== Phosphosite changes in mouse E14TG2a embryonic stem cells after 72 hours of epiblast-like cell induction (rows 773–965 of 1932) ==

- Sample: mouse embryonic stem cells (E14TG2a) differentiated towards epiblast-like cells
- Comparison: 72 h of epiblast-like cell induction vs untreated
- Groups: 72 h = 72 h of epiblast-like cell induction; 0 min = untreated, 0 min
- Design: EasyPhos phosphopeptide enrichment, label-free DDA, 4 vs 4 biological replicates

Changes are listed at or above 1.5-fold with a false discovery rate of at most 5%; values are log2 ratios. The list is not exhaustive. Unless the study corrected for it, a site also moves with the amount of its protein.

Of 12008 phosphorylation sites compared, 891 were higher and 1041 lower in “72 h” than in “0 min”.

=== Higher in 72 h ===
- Zc3h18 S80 Zinc finger CCCH domain-containing protein 18 [Q0P678]; +2.3
- Znf423 S1062 Zinc finger protein 423 [Q80TS5]; +2.3
- Tp53bp1 S1423 TP53-binding protein 1 [P70399]; +2.3
- Slc4a7 S89 Anion exchange protein [Q8BTY2]; +2.3
- Srpk2 S476 SRSF protein kinase 2 [O54781]; +2.3
- Smn1 T22 Survival motor neuron protein [P97801]; +2.3
- Srrm2 S1209 Serine/arginine repetitive matrix protein 2 [Q8BTI8]; +2.3
- Prkar2b S112 cAMP-dependent protein kinase type II-beta regulatory subunit [P31324]; +2.3
- Jph1 S448 and/or S452 Junctophilin-1 [Q9ET80]; +2.3
- Brd7 S289 Bromodomain-containing protein 7 [O88665]; +2.3
- Pom121 S417 Nuclear envelope pore membrane protein POM 121 [Q8K3Z9]; +2.3
- Suv39h2 S448 Histone-lysine N-methyltransferase SUV39H2 [Q9EQQ0]; +2.3
- Jmjd1c S137 Probable JmjC domain-containing histone demethylation protein 2C [Q69ZK6]; +2.3
- Ctps1 S571 CTP synthase 1 [P70698]; +2.3
- Larp1 S845 La-related protein 1 [Q6ZQ58]; +2.3
- Phf10 S21 PHD finger protein 10 [Q9D8M7]; +2.3
- Utf1 S54 Undifferentiated embryonic cell transcription factor 1 [Q6J1H4]; +2.3
- Pkp2 S155 Plakophilin-2 [Q9CQ73]; +2.3
- Ajuba S239 LIM domain-containing protein ajuba [Q91XC0]; +2.3
- Nifk T261 MKI67 FHA domain-interacting nucleolar phosphoprotein [Q91VE6]; +2.3
- Nifk T257 MKI67 FHA domain-interacting nucleolar phosphoprotein [Q91VE6]; +2.3
- Irf3 S131 Interferon regulatory factor 3 [P70671]; +2.3
- Q91Z58 S433 Uncharacterized protein C6orf132 homolog; +2.3
- Srrm2 S1067 Serine/arginine repetitive matrix protein 2 [Q8BTI8]; +2.2
- Zic5 S559 Zinc finger protein ZIC 5 [Q7TQ40]; +2.2
- Sec13 S309 Protein SEC13 homolog [Q9D1M0]; +2.2
- Jund S249 Transcription factor JunD [P15066]; +2.2
- Vcpip1 S996 Deubiquitinating protein VCPIP1 [Q8CDG3]; +2.2
- Brd7 S279 Bromodomain-containing protein 7 [O88665]; +2.2
- Zfc3h1 S812 Zinc finger, C3H1-type containing [B2RT41]; +2.2
- Vcpip1 S993 Deubiquitinating protein VCPIP1 [Q8CDG3]; +2.2
- H2ax S137 Histone H2AX [P27661]; +2.2
- Chd4 S1563 Chromodomain-helicase-DNA-binding protein 4 [Q6PDQ2]; +2.2
- Larp1 S494 La-related protein 1 [Q6ZQ58]; +2.2
- Map2 S1787 and/or S1788 and/or S1791 Microtubule-associated protein 2 [P20357]; +2.2
- Trim28 S823 Transcription intermediary factor 1-beta [Q62318]; +2.2
- Tfe3 S560 and/or S561 Transcription factor E3 [Q64092]; +2.2
- Map1b S1391 Microtubule-associated protein 1B [P14873]; +2.1
- Map1b S1395 Microtubule-associated protein 1B [P14873]; +2.1
- Bahcc1 S1658 BAH and coiled-coil domain-containing protein 1 [Q3UHR0]; +2.1
- Afdn S1199 Afadin [Q9QZQ1]; +2.1
- Map1a S1762 Microtubule-associated protein 1A [Q9QYR6]; +2.1
- Tcof1 S767 Treacle protein [O08784]; +2.1
- Jund S253 Transcription factor JunD [P15066]; +2.1
- Zfc3h1 S808 Zinc finger, C3H1-type containing [B2RT41]; +2.1
- Chd9 S1752 and/or S1753 Chromodomain-helicase-DNA-binding protein 9 [Q8BYH8]; +2.1
- Sf3b2 S326 Splicing factor 3B subunit 2 [Q3UJB0]; +2.1
- Arhgap21 S1502 Rho GTPase-activating protein 21 [Q6DFV3]; +2.1
- Zmynd8 S448 Zinc finger, MYND-type containing 8 [A2A484]; +2.1
- Lsr S436 Lipolysis-stimulated lipoprotein receptor [Q99KG5]; +2.1
- Cep170b T537 Centrosomal protein of 170 kDa protein B [Q80U49]; +2.1
- Clasp2 S333 CLIP-associating protein 2 [Q8BRT1]; +2.1
- Flii S436 Protein flightless-1 homolog [Q9JJ28]; +2.1
- Shroom3 S245 Protein Shroom3 [Q9QXN0]; +2.1
- Larp1 S498 La-related protein 1 [Q6ZQ58]; +2.1
- Psmd1 S315 26S proteasome non-ATPase regulatory subunit 1 [Q3TXS7]; +2.1
- Grb10 S455 and/or S458 Growth factor receptor-bound protein 10 [Q60760]; +2.1
- Limk2 S293 LIM domain kinase 2 [O54785]; +2.1
- Mki67 S1187 Proliferation marker protein Ki-67 [E9PVX6]; +2.1
- Cgnl1 S389 Cingulin-like protein 1 [Q6AW69]; +2.1
- Ppp1r1a S6 Protein phosphatase 1 regulatory subunit 1A [Q9ERT9]; +2.1
- Znf687 S1184 and/or S1191 Zinc finger protein 687 [Q9D2D7]; +2.1
- Cep350 T1255 Centrosome-associated protein 350 [E9Q309]; +2.1
- Nfrkb S178 Nuclear factor related to kappa-B-binding protein [Q6PIJ4]; +2.1
- Map1b S992 Microtubule-associated protein 1B [P14873]; +2.1
- Lsr S314 Lipolysis-stimulated lipoprotein receptor [Q99KG5]; +2.1
- Pacs1 T44 Phosphofurin acidic cluster sorting protein 1 [Q8K212]; +2.1
- Mybbp1a S1198 Myb-binding protein 1A [Q7TPV4]; +2.1
- Map1b S1616 Microtubule-associated protein 1B [P14873]; +2.1
- Slc4a7 S238 Sodium bicarbonate cotransporter 3 [Q8BTY2]; +2.1
- Faf1 S581 FAS-associated factor 1 [P54731]; +2.1
- Foxo1 S284 Forkhead box protein O1 [Q9R1E0]; +2.1
- Lire1 S20 LINE-1 retrotransposable element ORF1 protein [P11260]; +2.1
- Ubr4 S2715 E3 ubiquitin-protein ligase UBR4 [A2AN08]; +2.0
- Foxk1 S235 Forkhead box protein K1 [P42128]; +2.0
- Stk39 S382 STE20/SPS1-related proline-alanine-rich protein kinase [Q9Z1W9]; +2.0
- Rrp1b S405 Ribosomal RNA processing protein 1 homolog B [Q91YK2]; +2.0
- Simc1 S598 SUMO-interacting motif-containing protein 1 [E9Q6E9]; +2.0
- Slc4a4 S257 Electrogenic sodium bicarbonate cotransporter 1 [O88343]; +2.0
- Hmga1 S103 High mobility group protein HMG-I/HMG-Y [P17095]; +2.0
- Nes S688 Nestin [Q6P5H2]; +2.0
- Mettl16 T463 RNA N(6)-adenosine-methyltransferase METTL16 [Q9CQG2]; +2.0
- Rif1 S2090 Telomere-associated protein RIF1 [Q6PR54]; +2.0
- Srp72 S620 Signal recognition particle subunit SRP72 [F8VQC1]; +2.0
- Smarca1 S123 SWI/SNF-related matrix-associated actin-dependent regulator of chromatin subfamily A member 1 [Q6PGB8]; +2.0
- Map1b S825 Microtubule-associated protein 1B [P14873]; +2.0
- L3mbtl3 T609 Lethal(3)malignant brain tumor-like protein 3 [Q8BLB7]; +2.0
- Pphln1 S147 Periphilin-1 [Q8K2H1]; +2.0
- Hdgfl2 S395 Hepatoma-derived growth factor-related protein 2 [Q3UMU9]; +2.0
- Cgnl1 S203 Cingulin-like protein 1 [Q6AW69]; +2.0
- Dusp9 S424 Dual specificity protein phosphatase [Q7TNL7]; +2.0
- Gnl1 S33 Guanine nucleotide-binding protein-like 1 [P36916]; +2.0

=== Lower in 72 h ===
- Edc4 S712 Enhancer of mRNA-decapping protein 4 [Q3UJB9]; -2.2
- Rab11fip1 S344 Rab11 family-interacting protein 1 [Q9D620]; -2.2
- Slc12a7 S50 Solute carrier family 12 member 7 [Q9WVL3]; -2.2
- Tle3 S245 Transducin-like enhancer protein 3 [Q08122]; -2.2
- Cast S323 Calpastatin [P51125]; -2.2
- Ccdc6 S344 Coiled-coil domain-containing protein 6 [D3YZP9]; -2.2
- Gipc1 T242 PDZ domain-containing protein GIPC1 [Q9Z0G0]; -2.2
- Yap1 S112 Transcriptional coactivator YAP1 [P46938]; -2.2
- Myo9b S1335 Unconventional myosin-IXb [Q9QY06]; -2.2
- Arhgef26 S123 Rho guanine nucleotide exchange factor 26 [D3YYY8]; -2.2
- Fam110b S157 and/or S161 Protein FAM110B [Q8C739]; -2.2
- Msantd2 S27 Myb/SANT-like DNA-binding domain-containing protein 2 [Q6NZR2]; -2.2
- Yes1 S26 Tyrosine-protein kinase Yes [Q04736]; -2.2
- Rest S867 RE1-silencing transcription factor [Q8VIG1]; -2.2
- Foxk2 S190 Forkhead box protein K2 [Q3UCQ1]; -2.2
- Prrc2b S806 Protein PRRC2B [Q7TPM1]; -2.2
- Yap1 S46 Transcriptional coactivator YAP1 [P46938]; -2.2
- Mme S6 Neprilysin [Q61391]; -2.2
- FAM120A S382 Constitutive coactivator of PPAR-gamma-like protein 1 [Q6A0A9]; -2.2
- Gys1 S645 Glycogen [starch] synthase, muscle [Q9Z1E4]; -2.2
- Kdm2b S887 Lysine-specific demethylase 2B [Q6P1G2]; -2.2
- Kank3 S166 and/or S167 KN motif and ankyrin repeat domain-containing protein 3 [Q9Z1P7]; -2.2
- Skt S1868 Sickle tail protein [A2AQ25]; -2.2
- Zbtb10 S203 Zinc finger and BTB domain containing 10 [E9Q8X5]; -2.2
- Baiap2 S455 BAR/IMD domain-containing adapter protein 2 [Q8BKX1]; -2.2
- Dnmt1 S140 DNA (cytosine-5)-methyltransferase 1 [P13864]; -2.2
- Ncor1 S1774 Nuclear receptor corepressor 1 [Q60974]; -2.1
- Frmd6 S522 FERM domain-containing protein 6 [Q8C0V9]; -2.1
- Edc4 S849 Enhancer of mRNA-decapping protein 4 [Q3UJB9]; -2.1
- Nhsl3 S886 NHS-like protein 3 [A2A7S8]; -2.1
- Eif4g1 T212 Eukaryotic translation initiation factor 4 gamma 1 [Q6NZJ6]; -2.1
- Brwd1 S1782 Bromodomain and WD repeat-containing protein 1 [Q921C3]; -2.1
- Fam160a2 S524 FTS and Hook-interacting protein [J3QP99]; -2.1
- Sos1 T1249 Son of sevenless homolog 1 [Q62245]; -2.1
- Fancm S1637 and/or S1638 Fanconi anemia group M protein homolog [Q8BGE5]; -2.1
- Stx12 S142 Syntaxin-12 [Q9ER00]; -2.1
- Stx12 S139 Syntaxin-12 [Q9ER00]; -2.1
- Kazn S356 Kazrin [Q69ZS8]; -2.1
- Sh3pxd2a S1008 SH3 and PX domain-containing protein 2A [O89032]; -2.1
- Fnip1 S261 Folliculin-interacting protein 1 [Q68FD7]; -2.1
- Svil S960 Supervillin [Q8K4L3]; -2.1
- Synj1 S1175 Synaptojanin-1 [Q8CHC4]; -2.1
- Enah T721 Protein enabled homolog [Q03173]; -2.1
- Tfg S194 TFG protein [Q9Z1A1]; -2.1
- Fbrsl1 S176 Fibrosin-like 1 [E9Q9T0]; -2.1
- Lire1 S29 LINE-1 retrotransposable element ORF1 protein [P11260]; -2.1
- Ticrr S1167 Treslin [Q8BQ33]; -2.1
- Ripk2 S356 Receptor-interacting serine/threonine-protein kinase 2 [P58801]; -2.1
- Lpar1 S346 Lysophosphatidic acid receptor 1 [P61793]; -2.1
- Hirip3 S106 HIRA-interacting protein 3 [Q8BLH7]; -2.1
- Ripk3 T399 Receptor-interacting serine/threonine-protein kinase 3 [Q9QZL0]; -2.1
- Pikfyve S307 1-phosphatidylinositol 3-phosphate 5-kinase [Q9Z1T6]; -2.1
- Fhod1 S514 FH1/FH2 domain-containing protein 1 [Q6P9Q4]; -2.1
- Vim S51 Vimentin [P20152]; -2.1
- Golga4 S100 Golgin subfamily A member 4 [Q91VW5]; -2.1
- Sox15 S35 Transcription factor SOX-15 [P43267]; -2.1
- Lima1 S360 LIM domain and actin-binding protein 1 [Q9ERG0]; -2.0
- Msantd2 S32 Myb/SANT-like DNA-binding domain-containing protein 2 [Q6NZR2]; -2.0
- Dcp1a S543 mRNA-decapping enzyme 1A [Q91YD3]; -2.0
- Edc4 S6 Enhancer of mRNA-decapping protein 4 [Q3UJB9]; -2.0
- Kat6b S1302 Histone acetyltransferase KAT6B [Q8BRB7]; -2.0
- Asap3 S786 Arf-GAP with SH3 domain, ANK repeat and PH domain-containing protein 3 [Q5U464]; -2.0
- Q9CPS8 S34 Small membrane A-kinase anchor protein; -2.0
- Slc5a6 S585 Sodium-dependent multivitamin transporter [Q5U4D8]; -2.0
- Clasp2 S20 CLIP-associating protein 2 [Q8BRT1]; -2.0
- Pycard S193 Apoptosis-associated speck-like protein containing a CARD [Q9EPB4]; -2.0
- Rnf213 S274 E3 ubiquitin-protein ligase RNF213 [E9Q555]; -2.0
- Bag3 S380 BAG family molecular chaperone regulator 3 [Q9JLV1]; -2.0
- Setd1a T1247 Histone-lysine N-methyltransferase SETD1A [E9PYH6]; -2.0
- Snx17 S437 and/or S440 Sorting nexin-17 [Q8BVL3]; -2.0
- Gtf3c1 S1063 General transcription factor 3C polypeptide 1 [Q8K284]; -2.0
- Zswim8 S1155 Zinc finger SWIM domain-containing protein 8 [Q3UHH1]; -2.0
- Plec S4393 Plectin [Q9QXS1]; -2.0
- Bag3 S390 BAG family molecular chaperone regulator 3 [Q9JLV1]; -2.0
- Dennd2b S619 DENN domain-containing protein 2B [Q924W7]; -2.0
- Lmo7 S1020 LIM domain only 7 [E9PYF4]; -2.0
- Terf2ip S200 Telomeric repeat-binding factor 2-interacting protein 1 [Q91VL8]; -2.0
- Clasp2 S947 CLIP-associating protein 2 [Q8BRT1]; -2.0
- Zzef1 S1515 Zinc finger ZZ-type and EF-hand domain-containing protein 1 [Q5SSH7]; -2.0
- Dis3l2 S31 DIS3-like exonuclease 2 [Q8CI75]; -2.0
- Ccar2 S677 and/or S680 Cell cycle and apoptosis regulator protein 2 [Q8VDP4]; -2.0
- Arhgap23 S421 Rho GTPase-activating protein 23 [Q69ZH9]; -2.0
- Taf9 S149 TATA-box binding protein associated factor 9 [Q8VI33]; -2.0
- Mark2 S616 Serine/threonine-protein kinase MARK2 [Q05512]; -2.0
- Ulk1 S718 Serine/threonine-protein kinase ULK1 [O70405]; -2.0
- Arfgef2 S218 Brefeldin A-inhibited guanine nucleotide-exchange protein 2 [A2A5R2]; -2.0
- Cep55 S426 Centrosomal protein of 55 kDa [Q8BT07]; -2.0
- Nhsl3 S213 NHS-like protein 3 [A2A7S8]; -2.0
- Wtap S256 Pre-mRNA-splicing regulator WTAP [Q9ER69]; -2.0
- Yes1 S30 Tyrosine-protein kinase Yes [Q04736]; -2.0
- Lpar1 S344 Lysophosphatidic acid receptor 1 [P61793]; -2.0
- Lpar1 S347 Lysophosphatidic acid receptor 1 [P61793]; -2.0

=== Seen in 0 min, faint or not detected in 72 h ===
- Klc4 S460 Kinesin light chain 4 [Q9DBS5]; 4/4 replicates
- Herc1 S1489 HECT-type E3 ubiquitin transferase [E9PZP8]; 4/4 replicates
- Gys1 S649 Glycogen [starch] synthase, muscle [Q9Z1E4]; 4/4 replicates
- Caskin2 S855 Caskin-2 [Q8VHK1]; 4/4 replicates
- Cog4 S6 Conserved oligomeric Golgi complex subunit 4 [Q8R1U1]; 4/4 replicates
- Kmt2d S2597 Histone-lysine N-methyltransferase 2D [Q6PDK2]; 4/4 replicates
- Kit S748 Mast/stem cell growth factor receptor Kit [P05532]; 4/4 replicates
- Tsc2 S1412 Tuberin [Q61037]; 4/4 replicates
- Trim6 S227 Tripartite motif-containing protein 6 [Q8BGE7]; 4/4 replicates